# Protein abundance in parental human K029A melanoma cells (1 to 508 of 6608)

K029A is a human melanoma cell line that responds to BRAF inhibitors. These are untreated parental cells that received only drug vehicle (DMSO). Whole-cell lysates were digested and analysed by multiplexed isobaric-tag mass spectrometry.

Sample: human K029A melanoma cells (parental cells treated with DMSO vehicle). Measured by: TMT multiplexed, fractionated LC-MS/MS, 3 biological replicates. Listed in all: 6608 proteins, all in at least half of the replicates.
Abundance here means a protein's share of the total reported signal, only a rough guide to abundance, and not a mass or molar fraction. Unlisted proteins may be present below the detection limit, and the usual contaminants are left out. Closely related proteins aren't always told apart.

rank	gene	protein_name	abundance (ppm)
1	HIST1H2BN	Histone H2B	1500
2	TYRP1	5,6-dihydroxyindole-2-carboxylic acid oxidase	1500
3	ANXA5	Annexin A5	1300
4	MYH9	Myosin-9	1300
5	MAP4	Microtubule-associated protein	1300
6	HADHA	Trifunctional enzyme subunit alpha, mitochondrial	1200
7	ATP1A1	Sodium/potassium-transporting ATPase subunit alpha-1	1200
8	MYO5A	Unconventional myosin-Va	1200
9	GSTP1	Glutathione S-transferase P	1200
10	ANXA6	Annexin A6	1200
11	DYNC1H1	Cytoplasmic dynein 1 heavy chain 1	1100
12	IFI16	Gamma-interferon-inducible protein 16	1100
13	SPTAN1	Spectrin alpha chain, non-erythrocytic 1	1100
14	CTNNB1	Catenin beta-1	1100
15	GAPDH	Glyceraldehyde-3-phosphate dehydrogenase	1100
16	HDLBP	High density lipoprotein binding protein (Vigilin), isoform CRA_a	1100
17	SHTN1	Shootin-1	1000
18	EPB41L3	Band 4.1-like protein 3	1000
19	HSP90B1	Endoplasmin	1000
20	PEBP1	Phosphatidylethanolamine-binding protein 1	1000
21	NPM1	Nucleophosmin	1000
22	HADHB	Trifunctional enzyme subunit beta, mitochondrial	1000
23	ATP2A2	Sarcoplasmic/endoplasmic reticulum calcium ATPase 2	990
24	PACSIN2	Protein kinase C and casein kinase substrate in neurons protein 2	980
25	SNRNP200	U5 small nuclear ribonucleoprotein 200 kDa helicase	980
26	NNT	NAD(P) transhydrogenase, mitochondrial	980
27	ANXA2	Annexin A2	970
28	TKT	Transketolase	970
29	FLNA	Filamin-A	970
30	LIMA1	LIM domain and actin-binding protein 1	950
31	ENO1	Alpha-enolase	950
32	SPTBN1	Spectrin beta chain, non-erythrocytic 1	950
33	POR	NADPH--cytochrome P450 reductase	940
34	YARS1	Tyrosine--tRNA ligase, cytoplasmic	910
35	P4HB	Protein disulfide-isomerase	910
36	TUBB2A	Tubulin beta-2A chain	880
37	EIF3A	Eukaryotic translation initiation factor 3 subunit A	880
38	TALDO1	Transaldolase	880
39	CAP1	Adenylyl cyclase-associated protein 1	880
40	STXBP1	Syntaxin-binding protein 1	870
41	SEPTIN9	Septin-9	860
42	HSPA4	Heat shock 70 kDa protein 4	860
43	GSTO1	Glutathione S-transferase omega-1	860
44	SPAG9	C-Jun-amino-terminal kinase-interacting protein 4	850
45	MYH10	Myosin-10	850
46	MARCKS	Myristoylated alanine-rich C-kinase substrate	850
47	CTSB	Cathepsin B	840
48	NME1-NME2	Nucleoside diphosphate kinase	840
49	GCN1	Stalled ribosome sensor GCN1	830
50	NCL	Nucleolin	830
51	OLA1	Obg-like ATPase 1	820
52	MYO1D	Unconventional myosin-Id	820
53	TUBA1C	Tubulin alpha chain	820
54	EPB41L2	Band 4.1-like protein 2	810
55	MKI67	Proliferation marker protein Ki-67	800
56	EPRS1	Bifunctional glutamate/proline--tRNA ligase	800
57	CAPG	Macrophage-capping protein	800
58	PARP1	Poly [ADP-ribose] polymerase 1	800
59	UGGT1	UDP-glucose:glycoprotein glucosyltransferase 1	790
60	DOCK7	Dedicator of cytokinesis protein 7	790
61	RANBP2	E3 SUMO-protein ligase RanBP2	790
62	IQGAP1	Ras GTPase-activating-like protein IQGAP1	780
63	PRDX1	Peroxiredoxin-1	780
64	RAN	GTP-binding nuclear protein Ran	770
65	VAT1	Synaptic vesicle membrane protein VAT-1 homolog	770
66	RPN1	Dolichyl-diphosphooligosaccharide--protein glycosyltransferase subunit 1	770
67	DDB1	DNA damage-binding protein 1	770
68	ST13	Hsc70-interacting protein	770
69	KTN1	Kinectin	770
70	PITRM1	Presequence protease, mitochondrial	770
71	PDIA4	Protein disulfide-isomerase A4	750
72	HSP90AA1	Heat shock protein HSP 90-alpha	750
73	FASN	Fatty acid synthase	750
74	CKAP5	Cytoskeleton-associated protein 5	750
75	IDH1	Isocitrate dehydrogenase [NADP] cytoplasmic	740
76	TPI1	Triosephosphate isomerase	740
77	RTCB	RNA-splicing ligase RtcB homolog	740
78	HNRNPU	Heterogeneous nuclear ribonucleoprotein U	740
79	TRIM25	E3 ubiquitin/ISG15 ligase TRIM25	730
80	ATM	Serine-protein kinase ATM	730
81	SEC31A	Protein transport protein Sec31A	730
82	ACO2	Aconitate hydratase, mitochondrial	720
83	CCT5	T-complex protein 1 subunit epsilon	720
84	EIF3B	Eukaryotic translation initiation factor 3 subunit B	720
85	CLTC	Clathrin heavy chain	720
86	SEPTIN10	Septin 10, isoform CRA_c	720
87	AIFM1	Apoptosis-inducing factor 1, mitochondrial	720
88	XRCC6	X-ray repair cross-complementing protein 6	710
89	H4C1	Histone H4	710
90	USP48	Ubiquitin carboxyl-terminal hydrolase 48	710
91	SF3B1	Splicing factor 3B subunit 1	710
92	STIP1	Stress-induced-phosphoprotein 1	700
93	PGD	6-phosphogluconate dehydrogenase, decarboxylating	700
94	DNAJC13	DnaJ homolog subfamily C member 13	700
95	LGALS3	Galectin-3	700
96	TOP2A	DNA topoisomerase 2-alpha	700
97	CTSD	Cathepsin D	690
98	FMN1	Formin-1	690
99	EEF1A2	Elongation factor 1-alpha	690
100	NUDC	Nuclear migration protein nudC	690
101	HSPA9	Stress-70 protein, mitochondrial	690
102	RPS27A	Ubiquitin-ribosomal protein eS31 fusion protein	690
103	PRPF8	Pre-mRNA-processing-splicing factor 8	690
104	PGAM1	Phosphoglycerate mutase 1	680
105	WDFY1	WD repeat and FYVE domain-containing protein 1	680
106	PMEL	Melanocyte protein PMEL	670
107	EEA1	Early endosome antigen 1	670
108	CALR	Calreticulin	670
109	ACTR3	Actin-related protein 3	670
110	DYNC1LI2	Cytoplasmic dynein 1 light intermediate chain 2	670
111	CEP131	Centrosomal protein of 131 kDa	670
112	TCOF1	Treacle protein	670
113	ATP5F1A	ATP synthase F(1) complex subunit alpha, mitochondrial	670
114	GOLGA4	Golgin subfamily A member 4	670
115	EEF2	Elongation factor 2	660
116	RPS10	Small ribosomal subunit protein eS10	660
117	CALD1	Caldesmon	660
118	GOLGB1	Golgin subfamily B member 1	660
119	EIF4G2	Eukaryotic translation initiation factor 4 gamma 2	650
120	HSPA8	Heat shock cognate 71 kDa protein	650
121	MYO9B	Unconventional myosin-IXb	650
122	CSE1L	Exportin-2	650
123	AKR1A1	Aldo-keto reductase family 1 member A1	650
124	HK1	Hexokinase-1	650
125	SWAP70	Switch-associated protein 70	650
126	XPNPEP1	Xaa-Pro aminopeptidase 1	650
127	KIF5B	Kinesin-1 heavy chain	650
128	PGK1	Phosphoglycerate kinase 1	650
129	SMC3	Structural maintenance of chromosomes protein 3	640
130	CANX	Calnexin	640
131	EIF3CL	Eukaryotic translation initiation factor 3 subunit C-like protein	640
132	LRPPRC	Leucine-rich PPR motif-containing protein, mitochondrial	640
133	NONO	Non-POU domain-containing octamer-binding protein	640
134	XRCC5	X-ray repair cross-complementing protein 5	640
135	AHCY	Adenosylhomocysteinase	640
136	DDX3X	ATP-dependent RNA helicase DDX3X	640
137	TOP2B	DNA topoisomerase 2-beta	640
138	RBBP7	Histone-binding protein RBBP7	630
139	WNK1	Serine/threonine-protein kinase WNK1	630
140	SUPT5H	Transcription elongation factor SPT5	630
141	DDX24	ATP-dependent RNA helicase DDX24	630
142	EIF4G1	Eukaryotic translation initiation factor 4 gamma 1	630
143	GFPT1	Glutamine--fructose-6-phosphate aminotransferase [isomerizing] 1	630
144	DYNC1LI1	Cytoplasmic dynein 1 light intermediate chain 1	630
145	ZFYVE16	Zinc finger FYVE domain-containing protein 16	630
146	IPO5	Importin-5	630
147	EPS15	Epidermal growth factor receptor substrate 15	630
148	SERBP1	SERPINE1 mRNA-binding protein 1	630
149	RPS2	Small ribosomal subunit protein uS5	630
150	LONP1	Lon protease homolog, mitochondrial	630
151	KIF23	Kinesin-like protein KIF23	630
152	HSP90AB1	Heat shock protein HSP 90-beta	630
153	GPI	Glucose-6-phosphate isomerase	630
154	RPL18A	Large ribosomal subunit protein eL20	620
155	PSMD1	26S proteasome non-ATPase regulatory subunit 1	620
156	ATP6V1A	V-type proton ATPase catalytic subunit A	620
157	EFTUD2	116 kDa U5 small nuclear ribonucleoprotein component	620
158	SND1	Staphylococcal nuclease domain-containing protein 1	610
159	IGF2R	Cation-independent mannose-6-phosphate receptor	610
160	CUL4B	Cullin 4B, isoform CRA_e	610
161	TLN1	Talin-1	610
162	SF3B3	Splicing factor 3B subunit 3	610
163	EEF1G	Elongation factor 1-gamma	610
164	RRBP1	Ribosome-binding protein 1	610
165	UBA1	Ubiquitin-like modifier-activating enzyme 1	610
166	PGM1	Phosphoglucomutase-1	610
167	IARS1	Isoleucine--tRNA ligase, cytoplasmic	610
168	POLR2A	DNA-directed RNA polymerase II subunit RPB1	600
169	PFKM	ATP-dependent 6-phosphofructokinase	600
170	MYO1B	Unconventional myosin-Ib	600
171	GANAB	Neutral alpha-glucosidase AB	600
172	PDIA3	Protein disulfide-isomerase A3	600
173	EEF1A1	Elongation factor 1-alpha 1	600
174	HSPH1	Heat shock protein 105 kDa	600
175	PSMD2	26S proteasome non-ATPase regulatory subunit 2	600
176	A0A0B4J269	Melanocyte-stimulating hormone receptor	600
177	CCT8	T-complex protein 1 subunit theta	600
178	RPL5	Large ribosomal subunit protein uL18	600
179	UBR4	E3 ubiquitin-protein ligase UBR4	600
180	DDX21	Nucleolar RNA helicase 2	590
181	PRRC2C	Protein PRRC2C	590
182	HEATR1	HEAT repeat-containing protein 1	590
183	CENPF	Centromere protein F	590
184	CAND1	Cullin-associated NEDD8-dissociated protein 1	590
185	TOP1	DNA topoisomerase 1	590
186	DNAJC8	DnaJ homolog subfamily C member 8	590
187	RPL3	Large ribosomal subunit protein uL3	590
188	KHSRP	Far upstream element-binding protein 2	590
189	ACLY	ATP-citrate synthase	580
190	UBTF	Nucleolar transcription factor 1	580
191	OGT	UDP-N-acetylglucosamine--peptide N-acetylglucosaminyltransferase 110 kDa subunit	580
192	FARSB	Phenylalanine--tRNA ligase beta subunit	580
193	CCDC88A	Girdin	580
194	GARS1	Glycine--tRNA ligase	580
195	FAHD2B	Oxaloacetate tautomerase FAHD2B, mitochondrial	580
196	NQO1	NAD(P)H dehydrogenase [quinone] 1	580
197	AP3B1	AP-3 complex subunit beta-1	580
198	VDAC1	Non-selective voltage-gated ion channel VDAC1	580
199	FKBP4	Peptidyl-prolyl cis-trans isomerase FKBP4	580
200	EIF4B	Eukaryotic translation initiation factor 4B	580
201	PKM	Pyruvate kinase PKM	580
202	SSB	Lupus La protein	570
203	PDCD11	Programmed cell death 11, isoform CRA_a	570
204	STAT1	Signal transducer and activator of transcription 1-alpha/beta	570
205	DARS1	Aspartate--tRNA ligase, cytoplasmic	570
206	COPA	Coatomer subunit alpha	570
207	SMC4	Structural maintenance of chromosomes protein 4	570
208	RAB3GAP1	Rab3 GTPase-activating protein catalytic subunit	570
209	CD2AP	CD2-associated protein	570
210	TPR	Nucleoprotein TPR	570
211	DDX17	Probable ATP-dependent RNA helicase DDX17	560
212	GSR	Glutathione reductase, mitochondrial	560
213	VPS13C	Intermembrane lipid transfer protein VPS13C	560
214	TACC1	Transforming acidic coiled-coil-containing protein 1	560
215	HSPD1	60 kDa heat shock protein, mitochondrial	560
216	RPL7A	Large ribosomal subunit protein eL8	560
217	CHD4	Chromodomain-helicase-DNA-binding protein 4	560
218	RPS19	Small ribosomal subunit protein eS19	560
219	AP3D1	AP-3 complex subunit delta-1	560
220	SF3B2	Splicing factor 3B subunit 2	560
221	APOL2	Apolipoprotein L2	560
222	USP7	Ubiquitin carboxyl-terminal hydrolase 7	560
223	NUP205	Nuclear pore complex protein Nup205	560
224	SMC1A	Structural maintenance of chromosomes protein 1A	560
225	UBA2	SUMO-activating enzyme subunit 2	560
226	FANCI	Fanconi anemia group I protein	550
227	VDAC2	Non-selective voltage-gated ion channel VDAC2	550
228	VCP	Transitional endoplasmic reticulum ATPase	550
229	ERC1	ELKS/Rab6-interacting/CAST family member 1	550
230	HMGN5	High mobility group nucleosome-binding domain-containing protein 5	550
231	ARPC2	Actin-related protein 2/3 complex subunit 2	550
232	PPIA	Peptidyl-prolyl cis-trans isomerase A	540
233	TANC1	Protein TANC1	540
234	MTHFD1	C-1-tetrahydrofolate synthase, cytoplasmic	540
235	WDR43	WD repeat-containing protein 43	540
236	SRRM2	Serine/arginine repetitive matrix protein 2	540
237	NCKAP1	Nck-associated protein 1	540
238	LARP1	La-related protein 1	540
239	CFL1	Cofilin-1	540
240	PDCD6IP	Programmed cell death 6-interacting protein	540
241	NUSAP1	Nucleolar and spindle-associated protein 1	540
242	CORO1C	Coronin-1C	540
243	LGALS1	Galectin-1	540
244	NAV2	Neuron navigator 2	530
245	THOC2	THO complex subunit 2	530
246	RAB7A	Ras-related protein Rab-7a	530
247	PRKDC	DNA-dependent protein kinase catalytic subunit	530
248	PSMA7	Proteasome subunit alpha type-7	530
249	ACTN4	Alpha-actinin-4	530
250	PLS3	Plastin-3	530
251	RBM14	RNA-binding protein 14	530
252	UTRN	Utrophin	530
253	H1-3	Histone H1.3	530
254	AP2B1	AP-2 complex subunit beta	530
255	PIK3C2A	Phosphatidylinositol 4-phosphate 3-kinase C2 domain-containing subunit alpha	530
256	RETSAT	All-trans-retinol 13,14-reductase	530
257	DHX9	ATP-dependent RNA helicase A	530
258	GLS	Glutaminase kidney isoform, mitochondrial	530
259	VARS1	Valine--tRNA ligase	530
260	HSPB1	Heat shock protein beta-1	530
261	MDH2	Malate dehydrogenase, mitochondrial	530
262	CLIP1	CAP-Gly domain-containing linker protein 1	520
263	SEC16A	Protein transport protein Sec16A	520
264	AK3	GTP:AMP phosphotransferase AK3, mitochondrial	520
265	HSPA5	Endoplasmic reticulum chaperone BiP	520
266	TMF1	TATA element modulatory factor	520
267	AFG3L2	Mitochondrial inner membrane m-AAA protease component AFG3L2	520
268	ATOX1	Copper transport protein ATOX1	520
269	RPS3A	Small ribosomal subunit protein eS1	520
270	TPP2	Tripeptidyl-peptidase 2	520
271	OPA1	Dynamin-like GTPase OPA1, mitochondrial	520
272	GTF3C1	General transcription factor 3C polypeptide 1	520
273	DSTN	Destrin	520
274	CIT	Citron Rho-interacting kinase	520
275	USP9X	Ubiquitin carboxyl-terminal hydrolase 9X	510
276	GDI2	Rab GDP dissociation inhibitor beta	510
277	GK	Glycerol kinase	510
278	HNRNPK	Heterogeneous nuclear ribonucleoprotein K	510
279	PPFIBP1	Liprin-beta-1	510
280	ZFR	Zinc finger RNA-binding protein	510
281	CTNNA1	Catenin alpha-1	510
282	GLA	Alpha-galactosidase A	510
283	PRPF6	Pre-mRNA-processing factor 6	510
284	SEPTIN7	Septin-7	510
285	PSMD3	26S proteasome non-ATPase regulatory subunit 3	510
286	TP53BP1	TP53-binding protein 1	510
287	MICAL1	[F-actin]-monooxygenase MICAL1	510
288	RPL10	60S ribosomal protein L10	510
289	ERP29	Endoplasmic reticulum resident protein 29	510
290	NAMPT	Nicotinamide phosphoribosyltransferase	510
291	TOMM70	Mitochondrial import receptor subunit TOM70	510
292	ATIC	Bifunctional purine biosynthesis protein ATIC	510
293	PSMC5	26S proteasome regulatory subunit 8	510
294	MTDH	Protein LYRIC	510
295	XPO1	Exportin-1	510
296	SMARCA4	SMARCA4 isoform 2	510
297	YWHAZ	14-3-3 protein zeta/delta	500
298	TUFM	Elongation factor Tu, mitochondrial	500
299	CAD	Multifunctional protein CAD	500
300	CAMSAP2	Calmodulin-regulated spectrin-associated protein 2	500
301	PPA1	Inorganic pyrophosphatase	500
302	RPS3	Small ribosomal subunit protein uS3	500
303	ZC3H11A	Zinc finger CCCH domain-containing protein 11A	500
304	CAT	Catalase	500
305	NUP50	Nuclear pore complex protein Nup50	500
306	UGP2	UTP--glucose-1-phosphate uridylyltransferase	500
307	CRYZ	Quinone oxidoreductase	500
308	EPB41	Protein 4.1	500
309	LARS1	Leucine--tRNA ligase, cytoplasmic	490
310	DNAJC3	DnaJ homolog subfamily C member 3	490
311	H3-4	Histone H3.1t	490
312	SYNE2	Nesprin-2	490
313	PRRC2A	Protein PRRC2A	490
314	MIA3	Transport and Golgi organization protein 1 homolog	490
315	TXNRD1	Thioredoxin reductase 1, cytoplasmic	490
316	FLII	Protein flightless-1 homolog	490
317	EZR	Ezrin	490
318	MACROH2A1	Core histone macro-H2A.1	490
319	HNRNPR	Heterogeneous nuclear ribonucleoprotein R	490
320	CCAR2	Cell cycle and apoptosis regulator protein 2	490
321	CCT7	T-complex protein 1 subunit eta	490
322	LTA4H	Leukotriene A-4 hydrolase	490
323	LMNB1	Lamin-B1	490
324	XRN2	5'-3' exoribonuclease 2	490
325	PSAT1	Phosphoserine aminotransferase	490
326	TARS1	Threonine--tRNA ligase 1, cytoplasmic	490
327	WDR1	WD repeat-containing protein 1	490
328	SF3A1	Splicing factor 3A subunit 1	490
329	U2SURP	U2 snRNP-associated SURP motif-containing protein	490
330	LAP3	Cytosol aminopeptidase	490
331	EIF3E	Eukaryotic translation initiation factor 3 subunit E	480
332	PABPC4	Polyadenylate-binding protein 4	480
333	SFPQ	Splicing factor, proline- and glutamine-rich	480
334	MLEC	Malectin	480
335	ACAA1	3-ketoacyl-CoA thiolase, peroxisomal	480
336	PSMA1	Proteasome subunit alpha type-1	480
337	HIP1R	Huntingtin-interacting protein 1-related protein	480
338	SAE1	SUMO-activating enzyme subunit 1	480
339	RPL6	Large ribosomal subunit protein eL6	480
340	DDX46	Probable ATP-dependent RNA helicase DDX46	480
341	ASAH1	Acid ceramidase	480
342	HEXA	Beta-hexosaminidase	480
343	TRAP1	Heat shock protein 75 kDa, mitochondrial	480
344	MMP14	Matrix metalloproteinase-14	480
345	NSDHL	Sterol-4-alpha-carboxylate 3-dehydrogenase, decarboxylating	480
346	AP2A1	AP-2 complex subunit alpha-1	480
347	DDX39B	Spliceosome RNA helicase DDX39B	480
348	CLASP2	CLIP-associating protein 2	480
349	PA2G4	Proliferation-associated protein 2G4	480
350	RIF1	Telomere-associated protein RIF1	480
351	CTTN	Src substrate cortactin	480
352	RALY	RNA-binding protein Raly	480
353	PRKCD	Protein kinase C delta type	480
354	DDX1	ATP-dependent RNA helicase DDX1	480
355	MACF1	Microtubule-actin cross-linking factor 1, isoforms 1/2/3/5	480
356	PDS5B	Sister chromatid cohesion protein PDS5 homolog B	470
357	PTPN23	Tyrosine-protein phosphatase non-receptor type 23	470
358	RPL31	Large ribosomal subunit protein eL31	470
359	PRPF3	U4/U6 small nuclear ribonucleoprotein Prp3	470
360	THRAP3	Thyroid hormone receptor-associated protein 3	470
361	ASCC3	Activating signal cointegrator 1 complex subunit 3	470
362	MYCBP2	E3 ubiquitin-protein ligase MYCBP2	470
363	SMARCA5	SWI/SNF-related matrix-associated actin-dependent regulator of chromatin subfamily A member 5	470
364	IGF2BP3	Insulin-like growth factor 2 mRNA-binding protein 3	470
365	SPEN	Msx2-interacting protein	470
366	NPEPPS	Puromycin-sensitive aminopeptidase	470
367	WASHC2C	WASH complex subunit 2C	470
368	ADAR	Double-stranded RNA-specific adenosine deaminase	470
369	BAZ1B	Tyrosine-protein kinase BAZ1B	470
370	SART3	Spliceosome associated factor 3, U4/U6 recycling protein	470
371	HSPA1B	Heat shock 70 kDa protein 1B	470
372	RPS9	40S ribosomal protein S9	470
373	CSTB	Cystatin-B	470
374	SMC2	Structural maintenance of chromosomes protein 2	470
375	WBP11	WW domain-binding protein 11	470
376	HSD17B4	Peroxisomal multifunctional enzyme type 2	470
377	SNRNP70	U1 small nuclear ribonucleoprotein 70 kDa	470
378	XPO5	Exportin-5	470
379	RPL23A	60S ribosomal protein L23a	460
380	RAB3GAP2	Rab3 GTPase-activating protein non-catalytic subunit	460
381	ATP6V1C1	V-type proton ATPase subunit C 1	460
382	RBM28	RNA-binding protein 28	460
383	WDR33	pre-mRNA 3' end processing protein WDR33	460
384	CS	Citrate synthase, mitochondrial	460
385	LRRFIP1	Leucine-rich repeat flightless-interacting protein 1	460
386	ERH	Enhancer of rudimentary homolog	460
387	UQCRC2	Cytochrome b-c1 complex subunit 2, mitochondrial	460
388	GCC2	GRIP and coiled-coil domain-containing protein 2	460
389	NSUN2	RNA cytosine C(5)-methyltransferase NSUN2	460
390	RAB27A	Ras-related protein Rab-27A	460
391	RACK1	Small ribosomal subunit protein RACK1	460
392	TMPO	Lamina-associated polypeptide 2, isoform alpha	460
393	CAPRIN1	Caprin-1	460
394	DYNC1I2	Cytoplasmic dynein 1 intermediate chain 2	460
395	HNRNPA3	Heterogeneous nuclear ribonucleoprotein A3	460
396	YWHAE	14-3-3 protein epsilon	460
397	DIAPH1	Protein diaphanous homolog 1	450
398	OGDH	2-oxoglutarate dehydrogenase, mitochondrial	450
399	ALDOA	Fructose-bisphosphate aldolase A	450
400	ATP6V1H	V-type proton ATPase subunit H	450
401	HNRNPAB	Heterogeneous nuclear ribonucleoprotein A/B	450
402	CARS1	Cysteine--tRNA ligase, cytoplasmic	450
403	PLXNC1	Plexin-C1	450
404	CPT2	Carnitine O-palmitoyltransferase 2, mitochondrial	450
405	FAM120A	Constitutive coactivator of PPAR-gamma-like protein 1	450
406	ZNF638	Zinc finger protein 638	450
407	STMN1	Stathmin	450
408	UPF1	Regulator of nonsense transcripts 1	450
409	TRPV2	Transient receptor potential cation channel subfamily V member 2	450
410	HIBCH	3-hydroxyisobutyryl-CoA hydrolase, mitochondrial	450
411	TRIP11	Thyroid receptor-interacting protein 11	450
412	DNAJB1	DnaJ homolog subfamily B member 1	450
413	HTATSF1	17S U2 SnRNP complex component HTATSF1	450
414	POLDIP3	Polymerase delta-interacting protein 3	440
415	EIF4A2	Eukaryotic initiation factor 4A-II	440
416	IPO7	Importin-7	440
417	DDX23	Probable ATP-dependent RNA helicase DDX23	440
418	ATP5F1C	ATP synthase F(1) complex subunit gamma, mitochondrial	440
419	RCC2	Protein RCC2	440
420	MAGED2	Melanoma-associated antigen D2	440
421	PARVB	Beta-parvin	440
422	PAK2	Serine/threonine-protein kinase PAK 2	440
423	NCAPD2	Condensin complex subunit 1	440
424	SKIC3	Superkiller complex protein 3	440
425	BCAP31	B-cell receptor-associated protein 31	440
426	MSN	Moesin	440
427	SAFB	Scaffold attachment factor B1	440
428	HSPE1-MOB4	HSPE1-MOB4 readthrough	440
429	SOD1	Superoxide dismutase [Cu-Zn]	440
430	HUWE1	E3 ubiquitin-protein ligase HUWE1	440
431	EEF1D	Elongation factor 1-delta	440
432	CDK2	Cyclin-dependent kinase 2	440
433	EIF4A3	Eukaryotic initiation factor 4A-III	440
434	DIDO1	Death-inducer obliterator 1	440
435	ATP5PB	ATP synthase peripheral stalk subunit b, mitochondrial	440
436	FERMT2	Fermitin family homolog 2	440
437	LDHB	L-lactate dehydrogenase B chain	440
438	YLPM1	YLP motif-containing protein 1	430
439	STRAP	Serine-threonine kinase receptor-associated protein	430
440	SLC25A3	Solute carrier family 25 member 3	430
441	RPL30	Large ribosomal subunit protein eL30	430
442	RPL10A	Large ribosomal subunit protein uL1	430
443	COPG1	Coatomer subunit gamma-1	430
444	PIR	Pirin	430
445	NUMA1	Nuclear mitotic apparatus protein 1	430
446	SEC24C	Protein transport protein Sec24C	430
447	RNMT	mRNA cap guanine-N(7) methyltransferase	430
448	DDX27	Probable ATP-dependent RNA helicase DDX27	430
449	EGLN1	Egl nine homolog 1	430
450	ITPR3	Inositol 1,4,5-trisphosphate-gated calcium channel ITPR3	430
451	RBBP4	Histone-binding protein RBBP4	430
452	SPTBN2	Spectrin beta chain, non-erythrocytic 2	430
453	SMCHD1	Structural maintenance of chromosomes flexible hinge domain-containing protein 1	430
454	NARS1	Asparagine--tRNA ligase, cytoplasmic	430
455	EIF5B	Eukaryotic translation initiation factor 5B	430
456	RPL12	Large ribosomal subunit protein uL11	430
457	MATR3	Matrin-3	430
458	PRKAR1A	cAMP-dependent protein kinase type I-alpha regulatory subunit	430
459	RPA1	Replication protein A 70 kDa DNA-binding subunit	430
460	DST	Dystonin	430
461	ACAP2	Arf-GAP with coiled-coil, ANK repeat and PH domain-containing protein 2	430
462	STAG2	Cohesin subunit SA-2	430
463	RPS6KA1	Ribosomal protein S6 kinase alpha-1	430
464	ARFGEF2	Brefeldin A-inhibited guanine nucleotide-exchange protein 2	430
465	MTREX	Exosome RNA helicase MTR4	430
466	UBE4B	Ubiquitin conjugation factor E4 B	430
467	IMMT	MICOS complex subunit MIC60	430
468	RPL27A	Large ribosomal subunit protein uL15	430
469	UTP20	Small subunit processome component 20 homolog	430
470	HNRNPC	Heterogeneous nuclear ribonucleoproteins C1/C2	430
471	NAT10	RNA cytidine acetyltransferase	420
472	ECHS1	Enoyl-CoA hydratase, mitochondrial	420
473	SRP68	Signal recognition particle subunit SRP68	420
474	COPB2	Coatomer subunit beta'	420
475	HNRNPL	Heterogeneous nuclear ribonucleoprotein L	420
476	SIRPA	Tyrosine-protein phosphatase non-receptor type substrate 1	420
477	XPO7	Exportin-7	420
478	NUP133	Nuclear pore complex protein Nup133	420
479	CDC73	Parafibromin	420
480	SMARCC1	SWI/SNF complex subunit SMARCC1	420
481	CSDE1	Cold shock domain-containing protein E1	420
482	GIGYF2	GRB10-interacting GYF protein 2	420
483	SCARB1	Scavenger receptor class B member 1	420
484	PES1	Pescadillo homolog	420
485	NUP98	Nuclear pore complex protein Nup98-Nup96	420
486	DKC1	H/ACA ribonucleoprotein complex subunit DKC1	420
487	EIF3L	Eukaryotic translation initiation factor 3 subunit L	420
488	RAB6B	Ras-related protein Rab-6B	420
489	ITPR1	Inositol 1,4,5-trisphosphate-gated calcium channel ITPR1	420
490	QARS1	Glutamine--tRNA ligase	420
491	HNRNPDL	Heterogeneous nuclear ribonucleoprotein D-like	420
492	PPP2R1A	Serine/threonine-protein phosphatase 2A 65 kDa regulatory subunit A alpha isoform	420
493	EML4	Echinoderm microtubule-associated protein-like 4	420
494	IPO9	Importin-9	420
495	H3BNC9	Cytoplasmic polyadenylation element-binding protein 1	420
496	BICD2	Protein bicaudal D homolog 2	420
497	PPFIA1	Liprin-alpha-1	410
498	SDF4	45 kDa calcium-binding protein	410
499	PBRM1	Protein polybromo-1	410
500	CUL3	Cullin-3	410
501	DCTN2	Dynactin subunit 2	410
502	GMPR	GMP reductase 1	410
503	PUF60	Poly(U)-binding-splicing factor PUF60	410
504	YWHAB	14-3-3 protein beta/alpha	410
505	GTF2I	General transcription factor II-I	410
506	VIM	Vimentin	410
507	PARK7	Parkinson disease protein 7	410
508	DNAJC7	DnaJ homolog subfamily C member 7	410

The pigment-cell enzyme TYRP1, which sits in melanosomes, ranks beside histone H2B at the very top, as expected for a differentiated melanocytic line. Large cytoskeletal and motor proteins such as non-muscle myosins, spectrins, dynein heavy chain and filamin rank high, likely helped by their size, because their many peptides add to the summed signal.